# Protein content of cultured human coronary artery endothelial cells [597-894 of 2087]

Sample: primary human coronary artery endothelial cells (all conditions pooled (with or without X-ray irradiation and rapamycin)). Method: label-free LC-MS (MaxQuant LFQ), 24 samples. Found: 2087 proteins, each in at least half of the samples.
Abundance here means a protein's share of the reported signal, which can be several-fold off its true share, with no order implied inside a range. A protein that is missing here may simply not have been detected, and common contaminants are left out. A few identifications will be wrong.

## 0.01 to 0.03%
* ABCE1 ATP-binding cassette sub-family E member 1 [P61221]
* ACAA2 3-ketoacyl-CoA thiolase, mitochondrial [P42765]
* ACOX1 Peroxisomal acyl-coenzyme A oxidase 1 [Q15067]
* ACTL6A Actin-like protein 6A [O96019]
* ADSS2 Adenylosuccinate synthetase isozyme 2 [P30520]
* AHSA1 Activator of 90 kDa heat shock protein ATPase homolog 1 [O95433]
* AIFM1 Apoptosis-inducing factor 1, mitochondrial [O95831]
* AIMP1 Aminoacyl tRNA synthase complex-interacting multifunctional protein 1 [Q12904]
* AIMP2 Aminoacyl tRNA synthase complex-interacting multifunctional protein 2 [Q13155]
* AKR7A2 Aflatoxin B1 aldehyde reductase member 2 [O43488]
* ALCAM CD166 antigen [Q13740]
* ALDH6A1 Methylmalonate-semialdehyde/malonate-semialdehyde dehydrogenase [acylating], mitochondrial [Q02252]
* ALYREF THO complex subunit 4 [Q86V81]
* ANPEP Aminopeptidase N [P15144]
* ANXA4 Annexin A4 [P09525]
* AP1B1 AP-1 complex subunit beta-1 [Q10567]
* AP2A1 AP-2 complex subunit alpha-1 [O95782]
* AP2M1 AP-2 complex subunit mu [Q96CW1]
* ARHGAP1 Rho GTPase-activating protein 1 [Q07960]
* ARL1 ADP-ribosylation factor-like protein 1 [P40616]
* ARL8B ADP-ribosylation factor-like protein 8B [Q9NVJ2]
* ARPC5L Actin-related protein 2/3 complex subunit 5-like protein [Q9BPX5]
* ARSA Arylsulfatase A [P15289]
* ATIC Bifunctional purine biosynthesis protein ATIC [P31939]
* ATOX1 Copper transport protein ATOX1 [O00244]
* ATP2A2 Sarcoplasmic/endoplasmic reticulum calcium ATPase 2 [P16615]
* ATP5F1C ATP synthase F(1) complex subunit gamma, mitochondrial [P36542]
* ATP5F1D ATP synthase F(1) complex subunit delta, mitochondrial [P30049]
* ATP5PD ATP synthase peripheral stalk subunit d, mitochondrial [O75947]
* ATP5PF ATP synthase peripheral stalk subunit F6, mitochondrial [P18859]
* ATP5PO ATP synthase peripheral stalk subunit OSCP, mitochondrial [P48047]
* ATP6V1B2 V-type proton ATPase subunit B, brain isoform [P21281]
* B4DLN1 Mitochondrial dicarboxylate carrier
* BLVRB Flavin reductase (NADPH) [P30043]
* BOLA2 BolA-like protein 2 [Q9H3K6]
* BSG Basigin [P35613]
* BZW1 eIF5-mimic protein 2 [Q7L1Q6]
* CAD Multifunctional protein CAD [P27708]
* CAND1 Cullin-associated NEDD8-dissociated protein 1 [Q86VP6]
* CAVIN3 Caveolae-associated protein 3 [Q969G5]
* CBR1 Carbonyl reductase [NADPH] 1 [P16152]
* CCAR2 Cell cycle and apoptosis regulator protein 2 [Q8N163]
* CDH5 Cadherin-5 [P33151]
* CHMP4B Charged multivesicular body protein 4b [Q9H444]
* CLTA Clathrin light chain A [P09496]
* CNDP2 Cytosolic non-specific dipeptidase [Q96KP4]
* CNP 2',3'-cyclic-nucleotide 3'-phosphodiesterase [P09543]
* CNPY3 Protein canopy homolog 3 [Q9BT09]
* CNPY4 Protein canopy homolog 4 [Q8N129]
* COPS2 COP9 signalosome complex subunit 2 [P61201]
* CPT1A Carnitine O-palmitoyltransferase 1, liver isoform [P50416]
* CSE1L Exportin-2 [P55060]
* CSNK2A1/CSNK2A3 Casein kinase II subunit alpha [P68400]
* CSNK2B Casein kinase II subunit beta [P67870]
* DAZAP1 DAZ-associated protein 1 [Q96EP5]
* DBI Acyl-CoA-binding protein [P07108]
* DBNL Drebrin-like protein [Q9UJU6]
* DCTN1 Dynactin subunit 1 [Q14203]
* DDX3X ATP-dependent RNA helicase DDX3X [A0A0D9SF53]
* DHRS7 Dehydrogenase/reductase SDR family member 7 [Q9Y394]
* DHX15 ATP-dependent RNA helicase DHX15 [O43143]
* DKC1 H/ACA ribonucleoprotein complex subunit DKC1 [O60832]
* DLD Dihydrolipoyl dehydrogenase, mitochondrial [P09622]
* DNAJB11 DnaJ homolog subfamily B member 11 [Q9UBS4]
* DNM1L Dynamin-1-like protein [O00429]
* DNM2 Dynamin-2 [P50570]
* DPP3 Dipeptidyl peptidase 3 [Q9NY33]
* DYNC1LI2 Cytoplasmic dynein 1 light intermediate chain 2 [O43237]
* DYNLT1 Dynein light chain Tctex-type 1 [P63172]
* ECH1 Delta(3,5)-Delta(2,4)-dienoyl-CoA isomerase, mitochondrial [Q13011]
* EEA1 Early endosome antigen 1 [Q15075]
* EFEMP1 EGF-containing fibulin-like extracellular matrix protein 1 [Q12805]
* EFTUD2 116 kDa U5 small nuclear ribonucleoprotein component [Q15029]
* EIF1 Eukaryotic translation initiation factor 1 [P41567]
* EIF2S2 Eukaryotic translation initiation factor 2 subunit 2 [P20042]
* EIF3A Eukaryotic translation initiation factor 3 subunit A [Q14152]
* EIF3C/EIF3CL Eukaryotic translation initiation factor 3 subunit C [Q99613]
* EIF3F Eukaryotic translation initiation factor 3 subunit F [O00303]
* EIF4A2 Eukaryotic initiation factor 4A-II [Q14240]
* EIF4B Eukaryotic translation initiation factor 4B [P23588]
* EIF4G1 Eukaryotic translation initiation factor 4 gamma 1 [Q04637]
* EIF5B Eukaryotic translation initiation factor 5B [O60841]
* ELOB Elongin-B [Q15370]
* EOGT EGF domain-specific O-linked N-acetylglucosamine transferase [Q5NDL2]
* EPB41L3 Erythrocyte membrane protein band 4.1 like 3 [A8K968]
* ERAP1 Endoplasmic reticulum aminopeptidase 1 [Q9NZ08]
* ERGIC1 Endoplasmic reticulum-Golgi intermediate compartment protein 1 [Q969X5]
* ETF1 Eukaryotic peptide chain release factor subunit 1 [P62495]
* ETHE1 Persulfide dioxygenase ETHE1, mitochondrial [O95571]
* FAHD1 Oxaloacetate tautomerase FAHD1, mitochondrial [Q6P587]
* FAM114A1 Protein NOXP20 [Q8IWE2]
* FARSA Phenylalanine--tRNA ligase alpha subunit [Q9Y285]
* FAU Ubiquitin-like FUBI-ribosomal protein eS30 fusion protein [P62861]
* FDPS Farnesyl pyrophosphate synthase [P14324]
* FHL2 Four and a half LIM domains protein 2 [Q14192]
* FKBP11 Peptidyl-prolyl cis-trans isomerase FKBP11 [Q9NYL4]
* FKBP3 Peptidyl-prolyl cis-trans isomerase FKBP3 [Q00688]
* FLII Protein flightless-1 homolog [Q13045]
* FUBP1 Far upstream element-binding protein 1 [Q96AE4]
* G3BP1 Ras GTPase-activating protein-binding protein 1 [Q13283]
* G3BP2 Ras GTPase-activating protein-binding protein 2 [Q9UN86]
* GALNT2 Polypeptide N-acetylgalactosaminyltransferase 2 [Q10471]
* GART Trifunctional purine biosynthetic protein adenosine-3 [P22102]
* GBA1 Lysosomal acid glucosylceramidase [P04062]
* GDI1 Rab GDP dissociation inhibitor alpha [P31150]
* GET3 ATPase GET3 [O43681]
* GLG1 Golgi apparatus protein 1 [Q92896]
* GLOD4 Glyoxalase domain-containing protein 4 [Q9HC38]
* GLS Glutaminase kidney isoform, mitochondrial [O94925]
* GSR Glutathione reductase, mitochondrial [P00390]
* HEBP2 Heme-binding protein 2 [Q9Y5Z4]
* HEXA Beta-hexosaminidase subunit alpha [P06865]
* HINT2 Adenosine 5'-monophosphoramidase HINT2 [Q9BX68]
* HMOX2 Heme oxygenase 2 [P30519]
* HNRNPDL Heterogeneous nuclear ribonucleoprotein D-like [O14979]
* HNRNPUL1 Heterogeneous nuclear ribonucleoprotein U-like protein 1 [Q9BUJ2]
* HNRNPUL2 Heterogeneous nuclear ribonucleoprotein U-like protein 2 [Q1KMD3]
* HP1BP3 Heterochromatin protein 1-binding protein 3 [Q5SSJ5]
* HSD17B12 Very-long-chain 3-oxoacyl-CoA reductase [Q53GQ0]
* HSD17B4 Peroxisomal multifunctional enzyme type 2 [P51659]
* HSPH1 Heat shock protein 105 kDa [Q92598]
* IARS2 Isoleucine--tRNA ligase, mitochondrial [Q9NSE4]
* IGF2BP3 Insulin-like growth factor 2 mRNA-binding protein 3 [O00425]
* IKBIP Inhibitor of nuclear factor kappa-B kinase-interacting protein [Q70UQ0]
* ILVBL 2-hydroxyacyl-CoA lyase 2 [A1L0T0]
* IMPDH2 Inosine-5'-monophosphate dehydrogenase 2 [P12268]
* IPO5 Importin-5 [O00410]
* IPO7 Importin-7 [O95373]
* ITGA2 Integrin alpha-2 [P17301]
* IVD Isovaleryl-CoA dehydrogenase, mitochondrial [P26440]
* JPT1 Jupiter microtubule associated homolog 1 [Q9UK76]
* JUP Junction plakoglobin [P14923]
* KARS1 Lysine--tRNA ligase [Q15046]
* KHSRP Far upstream element-binding protein 2 [Q92945]
* KPNA3 Importin subunit alpha-4 [O00505]
* KPNA4 Importin subunit alpha-3 [O00629]
* LAMB1 Laminin subunit beta-1 [P07942]
* LAP3 Cytosol aminopeptidase [P28838]
* LGMN Legumain [Q99538]
* LIMS1 LIM and senescent cell antigen-like-containing domain protein [A0A8Q3WKK6]
* LONP1 Lon protease homolog, mitochondrial [P36776]
* LPP Lipoma-preferred partner [Q93052]
* LSM8 U6 snRNA-associated Sm-like protein LSm8 [O95777]
* LYPLA1 Acyl-protein thioesterase 1 [O75608]
* MAP1LC3B/MAP1LC3B2 Microtubule-associated protein 1 light chain 3 beta [Q9GZQ8]
* MAPK1 Mitogen-activated protein kinase 1 [P28482]
* MAPK3 Mitogen-activated protein kinase 3 [P27361]
* MAPRE1 Microtubule-associated protein RP/EB family member 1 [Q15691]
* MAPRE2 Microtubule-associated protein RP/EB family member 2 [Q15555]
* MARS1 Methionine--tRNA ligase, cytoplasmic [P56192]
* MAT2B Methionine adenosyltransferase 2 subunit beta [Q9NZL9]
* MCTS1/MCTS2 Malignant T-cell-amplified sequence 1 [Q9ULC4]
* MDH1 Malate dehydrogenase, cytoplasmic [P40925]
* ME2 NAD-dependent malic enzyme, mitochondrial [P23368]
* METAP1 Methionine aminopeptidase 1 [P53582]
* MMRN1 Multimerin-1 [Q13201]
* MPST 3-mercaptopyruvate sulfurtransferase [P25325]
* MTAP S-methyl-5'-thioadenosine phosphorylase [Q13126]
* MYH10 Myosin-10 [P35580]
* MYL9 Myosin regulatory light polypeptide 9 [P24844]
* MYO6 Unconventional myosin-VI [Q9UM54]
* MYOF Myoferlin [Q9NZM1]
* NAP1L4 Nucleosome assembly protein 1-like 4 [Q99733]
* NCEH1 Neutral cholesterol ester hydrolase 1 [Q6PIU2]
* NCKAP1 Nck-associated protein 1 [Q9Y2A7]
* NDUFAB1 Acyl carrier protein, mitochondrial [O14561]
* NEDD8 Ubiquitin-like protein NEDD8 [Q15843]
* NIBAN2 Protein Niban 2 [Q96TA1]
* NONO Non-POU domain-containing octamer-binding protein [Q15233]
* NOP58 Nucleolar protein 58 [Q9Y2X3]
* NRAS GTPase NRas [P01111]
* OAT Ornithine aminotransferase, mitochondrial [P04181]
* OGDH 2-oxoglutarate dehydrogenase complex component E1 [Q02218]
* OLA1 Obg-like ATPase 1 [Q9NTK5]
* OSTF1 Osteoclast-stimulating factor 1 [Q92882]
* P3H1 Prolyl 3-hydroxylase 1 [Q32P28]
* P3H3 Prolyl 3-hydroxylase 3 [Q8IVL6]
* PAICS Bifunctional phosphoribosylaminoimidazole carboxylase/phosphoribosylaminoimidazole succinocarboxamide synthetase [P22234]
* PARVA Alpha-parvin [Q9NVD7]
* PCMT1 Protein-L-isoaspartate(D-aspartate) O-methyltransferase [P22061]
* PCYOX1 Prenylcysteine oxidase 1 [Q9UHG3]
* PDCD4 Programmed cell death protein 4 [Q53EL6]
* PDCD5 Programmed cell death protein 5 [O14737]
* PDCD6IP Programmed cell death 6-interacting protein [Q8WUM4]
* PDHA1 Pyruvate dehydrogenase E1 component subunit alpha, somatic form, mitochondrial [P08559]
* PDHB Pyruvate dehydrogenase E1 component subunit beta, mitochondrial [P11177]
* PEPD Xaa-Pro dipeptidase [P12955]
* PFDN2 Prefoldin subunit 2 [Q9UHV9]
* PFKL ATP-dependent 6-phosphofructokinase, liver type [P17858]
* PGLS 6-phosphogluconolactonase [O95336]
* PGM2 Phosphopentomutase [Q96G03]
* PGRMC2 Membrane-associated progesterone receptor component 2 [O15173]
* PHB2 Prohibitin-2 [Q99623]
* PICALM Phosphatidylinositol-binding clathrin assembly protein [Q13492]
* PLOD3 Multifunctional procollagen lysine hydroxylase and glycosyltransferase LH3 [O60568]
* PML Protein PML [P29590]
* PMPCB Mitochondrial-processing peptidase subunit beta [O75439]
* POFUT1 GDP-fucose protein O-fucosyltransferase 1 [Q9H488]
* PPA1 Inorganic pyrophosphatase [Q15181]
* PPA2 Inorganic pyrophosphatase 2, mitochondrial [Q9H2U2]
* PPM1F Protein phosphatase 1F [P49593]
* PPP1CB Serine/threonine-protein phosphatase PP1-beta catalytic subunit [P62140]
* PPP2CB Serine/threonine-protein phosphatase 2A catalytic subunit beta isoform [P62714]
* PPP2R2A Serine/threonine-protein phosphatase 2A 55 kDa regulatory subunit B alpha isoform [P63151]
* PRDX4 Peroxiredoxin-4 [Q13162]
* PREP Prolyl endopeptidase [P48147]
* PRKAR1A cAMP-dependent protein kinase type I-alpha regulatory subunit [P10644]
* PRKAR2A cAMP-dependent protein kinase type II-alpha regulatory subunit [P13861]
* PRPF8 Pre-mRNA-processing-splicing factor 8 [Q6P2Q9]
* PRXL2A Peroxiredoxin-like 2A [Q9BRX8]
* PSMB2 Proteasome subunit beta type-2 [P49721]
* PSMC2 26S proteasome regulatory subunit 7 [P35998]
* PSMD14 26S proteasome non-ATPase regulatory subunit 14 [O00487]
* PSMD3 26S proteasome non-ATPase regulatory subunit 3 [O43242]
* PSMD4 26S proteasome non-ATPase regulatory subunit 4 [P55036]
* PSMD6 26S proteasome non-ATPase regulatory subunit 6 [Q15008]
* PSME1 Proteasome activator complex subunit 1 [Q06323]
* PSME3 Proteasome activator complex subunit 3 [P61289]
* PTGES2 Prostaglandin E synthase 2 [Q9H7Z7]
* PTGR1 Prostaglandin reductase 1 [Q14914]
* PTPN1 Tyrosine-protein phosphatase non-receptor type 1 [P18031]
* PTRH2 Peptidyl-tRNA hydrolase 2, mitochondrial [Q9Y3E5]
* PVR Poliovirus receptor [P15151]
* PYCR1 Pyrroline-5-carboxylate reductase 1, mitochondrial [P32322]
* PYCR2 Pyrroline-5-carboxylate reductase 2 [Q96C36]
* QARS1 Glutamine--tRNA ligase [P47897]
* RAB10 Ras-related protein Rab-10 [P61026]
* RAB2A Ras-related protein Rab-2A [P61019]
* RAI14 Ankycorbin [Q9P0K7]
* RALA Ras-related protein Ral-A [P11233]
* RALY RNA-binding protein Raly [Q9UKM9]
* RARS1 Arginine--tRNA ligase, cytoplasmic [P54136]
* RASIP1 Ras-interacting protein 1 [Q5U651]
* RBM3 RNA-binding protein 3 [P98179]
* RBMX/RBMXL1/RBMXL2 RNA-binding motif protein, X chromosome [P38159]
* RCC1 Regulator of chromosome condensation [P18754]
* RDX Radixin [P35241]
* REXO2 Oligoribonuclease, mitochondrial [Q9Y3B8]
* RO60 RNA-binding protein RO60 [P10155]
* RPL19 Large ribosomal subunit protein eL19 [P84098]
* RPL35A Large ribosomal subunit protein eL33 [P18077]
* RPL36AL/RPL36A Ribosomal protein eL42-like [Q969Q0]
* RRAS Ras-related protein R-Ras [P10301]
* RUVBL2 RuvB-like 2 [Q9Y230]
* S100A16 Protein S100-A16 [Q96FQ6]
* SARS1 Serine--tRNA ligase, cytoplasmic [P49591]
* SEC13 Protein SEC13 homolog [P55735]
* SELENOF Selenoprotein F [O60613]
* SEPTIN11 Septin-11 [Q9NVA2]
* SERPINB9 Serpin B9 [P50453]
* SF3B3 Splicing factor 3B subunit 3 [Q15393]
* SH3GLB1 Endophilin-B1 [Q9Y371]
* SKP1 S-phase kinase-associated protein 1 [P63208]
* SLC25A5 ADP/ATP translocase 2 [P05141]
* SNRNP200 U5 small nuclear ribonucleoprotein 200 kDa helicase [O75643]
* SNRPG/SNRPGP15 Small nuclear ribonucleoprotein G [P62308]
* SNU13 NHP2-like protein 1 [P55769]
* SOD1 Superoxide dismutase [Cu-Zn] [P00441]
* SP100 Nuclear autoantigen Sp-100 [P23497]
* SRM Spermidine synthase [P19623]
* SSR4 Translocon-associated protein subunit delta [P51571]
* STMN1 Stathmin [P16949]
* STRAP Serine-threonine kinase receptor-associated protein [Q9Y3F4]
* STX12 Syntaxin-12 [Q86Y82]
* SUCLA2 Succinate--CoA ligase [ADP-forming] subunit beta, mitochondrial [Q9P2R7]
* SUCLG2 Succinate--CoA ligase [GDP-forming] subunit beta, mitochondrial [Q96I99]
* SURF4 Surfeit locus protein 4 [O15260]
* SYNE1 Nesprin-1 [Q8NF91]
* TARDBP TAR DNA-binding protein 43 [Q13148]
* TARS1 Threonine--tRNA ligase 1, cytoplasmic [P26639]
* TFG Protein TFG [Q92734]
* TIMM8A Mitochondrial import inner membrane translocase subunit Tim8 A [O60220]
* TJP2 Tight junction protein 2 [Q9UDY2]
* TMEM109 Voltage-gated monoatomic cation channel TMEM109 [Q9BVC6]
* TMX3 Protein disulfide-isomerase TMX3 [Q96JJ7]
* TP53I3 Quinone oxidoreductase PIG3 [Q53FA7]
* TPR Nucleoprotein TPR [P12270]
* TUBA1C Tubulin alpha-1C chain [Q9BQE3]
* TXN2 Thioredoxin, mitochondrial [Q99757]
* TXNDC12 Thioredoxin domain-containing protein 12 [O95881]
* TXNDC17 Thioredoxin domain-containing protein 17 [Q9BRA2]
* TXNL1 Thioredoxin-like protein 1 [O43396]
* UAP1 UDP-N-acetylhexosamine pyrophosphorylase [Q16222]
* UBA2 SUMO-activating enzyme subunit 2 [Q9UBT2]
* UBE2I SUMO-conjugating enzyme UBC9 [P63279]
* UBE2N Ubiquitin-conjugating enzyme E2 N [P61088]
* UBE2V1 Ubiquitin-conjugating enzyme E2 variant 1 [Q13404]
* UGP2 UTP--glucose-1-phosphate uridylyltransferase [Q16851]
* UQCRFS1/UQCRFS1P1 Cytochrome b-c1 complex subunit Rieske, mitochondrial [P47985]
* USP14 Ubiquitin carboxyl-terminal hydrolase 14 [P54578]
* USP5 Ubiquitin carboxyl-terminal hydrolase 5 [P45974]
* VAMP3 Vesicle-associated membrane protein 3 [Q15836]
* VAPA Vesicle-associated membrane protein-associated protein A [Q9P0L0]
* VARS1 Valine--tRNA ligase [P26640]
* VASP Vasodilator-stimulated phosphoprotein [P50552]
* VPS26A Vacuolar protein sorting-associated protein 26A [O75436]
* XPO1 Exportin-1 [O14980]
* YBX3 Y-box-binding protein 3 [P16989]